## RNA polymerase I second largest subunit (Tb927.11.630), Trypanosoma brucei

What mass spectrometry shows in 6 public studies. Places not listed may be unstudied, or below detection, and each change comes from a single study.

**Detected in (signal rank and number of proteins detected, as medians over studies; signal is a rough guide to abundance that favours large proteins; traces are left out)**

bloodstream form; no. 1100 of 3900 (1 study)
cultured cells; no. 1200 of 3700 (4 studies, 620 to 1600)

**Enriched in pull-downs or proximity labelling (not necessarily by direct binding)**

anti-GFP pull-downs from cryomilled Trypanosoma brucei cells; TbVPS23 pull-down vs untagged control pull-down: 33× (n=2)